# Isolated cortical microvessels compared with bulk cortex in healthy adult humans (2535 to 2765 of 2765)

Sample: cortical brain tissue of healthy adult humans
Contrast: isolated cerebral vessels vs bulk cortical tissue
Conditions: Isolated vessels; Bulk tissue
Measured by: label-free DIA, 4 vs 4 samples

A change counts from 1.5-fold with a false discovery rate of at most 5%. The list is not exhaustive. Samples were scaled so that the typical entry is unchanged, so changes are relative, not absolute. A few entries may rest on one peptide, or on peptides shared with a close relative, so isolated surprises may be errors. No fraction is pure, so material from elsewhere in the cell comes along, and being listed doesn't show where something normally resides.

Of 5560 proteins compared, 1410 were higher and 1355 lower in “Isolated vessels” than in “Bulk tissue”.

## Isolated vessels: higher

| gene | protein id | factor | consistent replicates |
| --- | --- | --- | --- |
| DAG1 | Q14118 | 2.3x | 4/4 |
| TAPT1 | Q6NXT6 | 2.3x | 4/4 |
| PCYT1B | Q9Y5K3 | 2.3x | 3/3 |
| HNRNPAB | Q99729 | 2.3x | 4/4 |
| CYBB | P04839 | 2.3x | 4/4 |
| RBM39 | Q14498 | 2.3x | 4/4 |
| PRKDC | P78527 | 2.3x | 4/4 |
| CBX5 | P45973 | 2.3x | 4/4 |
| CLPTM1L | Q96KA5 | 2.3x | 3/3 |
| EXOSC9 | Q06265 | 2.3x | 4/4 |
| SLC39A11 | Q8N1S5 | 2.3x | 4/4 |
| CERS4 | Q9HA82 | 2.3x | 4/4 |
| LPCAT2 | Q7L5N7 | 2.3x | 4/4 |
| FBXW11 | Q9UKB1 | 2.3x | 4/4 |
| EDC4 | Q6P2E9 | 2.3x | 4/4 |
| TRPV2 | Q9Y5S1 | 2.3x | 4/4 |
| IGHM | P01871 | 2.3x | 4/4 |
| CD14 | P08571 | 2.3x | 4/4 |
| SIPA1 | Q96FS4 | 2.3x | 4/4 |
| MGST3 | O14880 | 2.3x | 4/4 |
| EIF3K | Q9UBQ5 | 2.3x | 4/4 |
| GHDC | Q8N2G8 | 2.3x | 4/4 |
| SCPEP1 | Q9HB40 | 2.3x | 3/3 |
| PRPF19 | Q9UMS4 | 2.2x | 4/4 |
| H2BC12/H2BC12L/H2BC5/… | O60814 | 2.2x | 4/4 |
| HADHA | P40939 | 2.2x | 4/4 |
| CLYBL | Q8N0X4 | 2.2x | 4/4 |
| SRRT | Q9BXP5 | 2.2x | 4/4 |
| MNDA | P41218 | 2.2x | 4/4 |
| KPNA1 | P52294 | 2.2x | 4/4 |
| RPS17 | P08708 | 2.2x | 4/4 |
| AZGP1 | P25311 | 2.2x | 4/4 |
| RAB8A | P61006 | 2.2x | 4/4 |
| HNRNPL | P14866 | 2.2x | 4/4 |
| LRRFIP2 | Q9Y608 | 2.2x | 4/4 |
| COL12A1 | Q99715 | 2.2x | 3/3 |
| TBL1XR1 | Q9BZK7 | 2.2x | 4/4 |
| PIGO | Q8TEQ8 | 2.2x | 3/3 |
| FLOT1 | O75955 | 2.2x | 4/4 |
| SCARB2 | Q14108 | 2.2x | 4/4 |
| STX4 | Q12846 | 2.2x | 4/4 |
| IFNGR1 | P15260 | 2.2x | 4/4 |
| WDR3 | Q9UNX4 | 2.2x | 4/4 |
| NIPSNAP3A | Q9UFN0 | 2.2x | 4/4 |
| FAM162A | Q96A26 | 2.2x | 4/4 |
| COPB2 | P35606 | 2.2x | 4/4 |
| GANAB | Q14697 | 2.2x | 4/4 |
| CPNE2 | Q96FN4 | 2.2x | 4/4 |
| SYTL4 | Q96C24 | 2.2x | 3/3 |
| ETHE1 | O95571 | 2.2x | 4/4 |
| ARL8B | Q9NVJ2 | 2.1x | 4/4 |
| CRACD | Q6ZU35 | 2.1x | 4/4 |
| RPL30 | P62888 | 2.1x | 4/4 |
| ABHD17A | Q96GS6 | 2.1x | 4/4 |
| STRIP1 | Q5VSL9 | 2.1x | 4/4 |
| RPS16 | P62249 | 2.1x | 4/4 |
| NUDT21 | O43809 | 2.1x | 4/4 |
| CPD | O75976 | 2.1x | 4/4 |
| SNW1 | Q13573 | 2.1x | 4/4 |
| ABCA8 | O94911 | 2.1x | 4/4 |
| HARS2 | P49590 | 2.1x | 4/4 |
| PLSCR4 | Q9NRQ2 | 2.1x | 4/4 |
| ACOX3 | O15254 | 2.1x | 4/4 |
| COPB1 | P53618 | 2.1x | 4/4 |
| PCK2 | Q16822 | 2.1x | 4/4 |
| RB1CC1 | Q8TDY2 | 2.1x | 3/3 |
| IBA57 | Q5T440 | 2.1x | 4/4 |
| MIA3 | Q5JRA6 | 2.1x | 4/4 |
| NOLC1 | Q14978 | 2.1x | 4/4 |
| CSTF2 | P33240 | 2.1x | 4/4 |
| TMX3 | Q96JJ7 | 2.1x | 4/4 |
| CCDC47 | Q96A33 | 2.1x | 4/4 |
| PABPN1 | Q86U42 | 2.1x | 4/4 |
| WASHC5 | Q12768 | 2.1x | 4/4 |
| KTN1 | Q86UP2 | 2.1x | 4/4 |
| SEC62 | Q99442 | 2.1x | 4/4 |
| MSI2 | Q96DH6 | 2.1x | 4/4 |
| PDIA6 | Q15084 | 2x | 4/4 |
| LRPPRC | P42704 | 2x | 4/4 |
| CD2AP | Q9Y5K6 | 2x | 4/4 |
| U2AF2 | P26368 | 2x | 4/4 |
| ABCB7 | O75027 | 2x | 4/4 |
| PTBP1 | P26599 | 2x | 4/4 |
| SLC6A1 | P30531 | 2x | 4/4 |
| ACTN4 | O43707 | 2x | 4/4 |
| SCD | O00767 | 2x | 4/4 |
| FERMT2 | Q96AC1 | 2x | 4/4 |
| CHID1 | Q9BWS9 | 2x | 4/4 |
| OS9 | Q13438 | 2x | 4/4 |
| PSMD8 | P48556 | 2x | 4/4 |
| ECI2 | O75521 | 2x | 4/4 |
| GLB1 | P16278 | 2x | 4/4 |
| ATP11A | P98196 | 2x | 3/3 |
| SYNJ2BP | P57105 | 2x | 4/4 |
| SNRPC | P09234 | 2x | 4/4 |
| RFTN1 | Q14699 | 2x | 4/4 |
| CPSF7 | Q8N684 | 2x | 4/4 |
| TK2 | O00142 | 2x | 4/4 |
| RPS7 | P62081 | 2x | 4/4 |
| SEL1L | Q9UBV2 | 2x | 4/4 |
| SUPT16H | Q9Y5B9 | 2x | 4/4 |
| SPIN1 | Q9Y657 | 2x | 4/4 |
| ACOT9 | Q9Y305 | 2x | 4/4 |
| SLC25A13 | Q9UJS0 | 2x | 4/4 |
| LDB3 | O75112 | 2x | 3/3 |
| RPL9 | P32969 | 2x | 4/4 |
| PPA2 | Q9H2U2 | 2x | 4/4 |
| COPA | P53621 | 1.9x | 4/4 |
| WTAP | Q15007 | 1.9x | 4/4 |
| NUP50 | Q9UKX7 | 1.9x | 4/4 |
| PLXNB2 | O15031 | 1.9x | 4/4 |
| TOP2B | Q02880 | 1.9x | 4/4 |
| HSD17B4 | P51659 | 1.9x | 4/4 |
| SCFD1 | Q8WVM8 | 1.9x | 4/4 |
| ITGAV | P06756 | 1.9x | 4/4 |
| SLC27A4 | Q6P1M0 | 1.9x | 4/4 |
| PGRMC1 | O00264 | 1.9x | 4/4 |
| WBP11 | Q9Y2W2 | 1.9x | 4/4 |
| CLPTM1 | O96005 | 1.9x | 4/4 |
| APMAP | Q9HDC9 | 1.8x | 4/4 |
| HIBADH | P31937 | 1.8x | 4/4 |
| GNS | P15586 | 1.8x | 4/4 |
| TAGLN2 | P37802 | 1.8x | 4/4 |
| HNRNPH1 | P31943 | 1.8x | 4/4 |
| CANX | P27824 | 1.7x | 4/4 |
| RPL5 | P46777 | 1.7x | 4/4 |
| FUT8 | Q9BYC5 | 1.7x | 4/4 |
| SUMF2 | Q8NBJ7 | 1.7x | 4/4 |
| GNAS | Q5JWF2 | 1.7x | 4/4 |

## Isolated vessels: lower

| gene name | accession | factor | consistent replicates |
| --- | --- | --- | --- |
| HPCA | P84074 | 2.2x | 4/4 |
| COPS7A | Q9UBW8 | 2.2x | 4/4 |
| DYNLT3 | P51808 | 2.2x | 3/3 |
| GPS1 | Q13098 | 2.2x | 4/4 |
| SLC14A1 | Q13336 | 2.2x | 4/4 |
| EWSR1 | Q01844 | 2.2x | 3/3 |
| PDCD6IP | Q8WUM4 | 2.2x | 4/4 |
| VPS26B | Q4G0F5 | 2.2x | 4/4 |
| ROGDI | Q9GZN7 | 2.2x | 3/3 |
| REEP2 | Q9BRK0 | 2.2x | 4/4 |
| AP1G1 | O43747 | 2.2x | 4/4 |
| SARS2 | Q9NP81 | 2.2x | 4/4 |
| PLPP3 | O14495 | 2.2x | 4/4 |
| GRIA4 | P48058 | 2.2x | 3/3 |
| TALDO1 | P37837 | 2.2x | 4/4 |
| SLC25A12 | O75746 | 2.2x | 4/4 |
| DCTN5 | Q9BTE1 | 2.2x | 4/4 |
| GRIA1 | P42261 | 2.2x | 3/3 |
| RELCH | Q9P260 | 2.2x | 3/3 |
| GRM3 | Q14832 | 2.2x | 4/4 |
| STK24 | Q9Y6E0 | 2.1x | 4/4 |
| NHERF1 | O14745 | 2.1x | 4/4 |
| RHOB | P62745 | 2.1x | 4/4 |
| HARS1 | P12081 | 2.1x | 4/4 |
| CHMP5 | Q9NZZ3 | 2.1x | 3/3 |
| EEA1 | Q15075 | 2.1x | 3/3 |
| NQO1 | P15559 | 2.1x | 4/4 |
| GSS | P48637 | 2.1x | 3/3 |
| LCP1 | P13796 | 2.1x | 3/3 |
| COPS6 | Q7L5N1 | 2.1x | 4/4 |
| ACTR10 | Q9NZ32 | 2.1x | 4/4 |
| CTNNA2 | P26232 | 2.1x | 4/4 |
| SPTBN4 | Q9H254 | 2.1x | 3/3 |
| NPC2 | P61916 | 2.1x | 4/4 |
| DNAJA4 | Q8WW22 | 2.1x | 3/3 |
| PAM | P19021 | 2.1x | 4/4 |
| RNH1 | P13489 | 2.1x | 4/4 |
| ACTR1B | P42025 | 2.1x | 4/4 |
| ADISSP | Q9GZN8 | 2.1x | 3/3 |
| SLC22A23 | A1A5C7 | 2.1x | 3/3 |
| SNX3 | O60493 | 2.1x | 3/3 |
| GRIN1 | Q05586 | 2.1x | 3/3 |
| TBCD | Q9BTW9 | 2.1x | 3/3 |
| SORT1 | Q99523 | 2.1x | 4/4 |
| RAP1GDS1 | P52306 | 2.1x | 4/4 |
| DYNC1H1 | Q14204 | 2.1x | 4/4 |
| APP | P05067 | 2.1x | 4/4 |
| CPE | P16870 | 2.1x | 4/4 |
| COPS5 | Q92905 | 2x | 4/4 |
| SH3GLB1 | Q9Y371 | 2x | 4/4 |
| SERPINA1 | P01009 | 2x | 4/4 |
| EIF4G1 | Q04637 | 2x | 4/4 |
| PSMB7 | Q99436 | 2x | 4/4 |
| IER5 | Q5VY09 | 2x | 4/4 |
| SLC2A3 | P11169 | 2x | 4/4 |
| RABGGTA | Q92696 | 2x | 3/3 |
| ARHGAP26 | Q9UNA1 | 2x | 4/4 |
| ARF4 | P18085 | 2x | 4/4 |
| SUCLA2 | Q9P2R7 | 2x | 4/4 |
| HUWE1 | Q7Z6Z7 | 2x | 4/4 |
| SNTA1 | Q13424 | 2x | 4/4 |
| PIP4K2C | Q8TBX8 | 2x | 4/4 |
| DLD | P09622 | 2x | 4/4 |
| NDUFV2 | P19404 | 2x | 4/4 |
| CARM1 | Q86X55 | 2x | 3/3 |
| GNB4 | Q9HAV0 | 2x | 4/4 |
| UQCRFS1 | P47985 | 1.9x | 4/4 |
| KYAT1 | Q16773 | 1.9x | 4/4 |
| BTF3L4 | Q96K17 | 1.9x | 4/4 |
| CORO1C | Q9ULV4 | 1.9x | 4/4 |
| FUBP1 | Q96AE4 | 1.9x | 4/4 |
| EPS15L1 | Q9UBC2 | 1.9x | 4/4 |
| LIN7A | O14910 | 1.9x | 4/4 |
| MYADM | Q96S97 | 1.9x | 4/4 |
| TTR | P02766 | 1.9x | 3/3 |
| SERPINF1 | P36955 | 1.9x | 3/3 |
| UBQLN2 | Q9UHD9 | 1.9x | 4/4 |
| GATD1 | Q8NB37 | 1.9x | 4/4 |
| SEPTIN9 | Q9UHD8 | 1.9x | 4/4 |
| CAB39L | Q9H9S4 | 1.9x | 3/3 |
| SLC1A3 | P43003 | 1.9x | 4/4 |
| ALDH2 | P05091 | 1.9x | 4/4 |
| GPX1 | P07203 | 1.8x | 4/4 |
| BCL2L13 | Q9BXK5 | 1.8x | 4/4 |
| AP3D1 | O14617 | 1.8x | 4/4 |
| LAP3 | P28838 | 1.8x | 4/4 |
| G3BP2 | Q9UN86 | 1.8x | 4/4 |
| ENPP6 | Q6UWR7 | 1.8x | 4/4 |
| CRYZ | Q08257 | 1.8x | 4/4 |
| OCIAD1 | Q9NX40 | 1.8x | 4/4 |
| AGK | Q53H12 | 1.8x | 4/4 |
| CRTAC1 | Q9NQ79 | 1.8x | 4/4 |
| DNAJB4 | Q9UDY4 | 1.8x | 4/4 |
| NAPG | Q99747 | 1.8x | 4/4 |
| PCDH1 | Q08174 | 1.7x | 4/4 |
| TMEM30A | Q9NV96 | 1.7x | 4/4 |
| CAPZA1 | P52907 | 1.7x | 4/4 |
| NDUFV1 | P49821 | 1.7x | 4/4 |
| EEF1A2 | Q05639 | 1.7x | 4/4 |
| VPS29 | Q9UBQ0 | 1.7x | 4/4 |
| DLAT | P10515 | 1.6x | 4/4 |
| RAB3A | P20336 | 1.6x | 4/4 |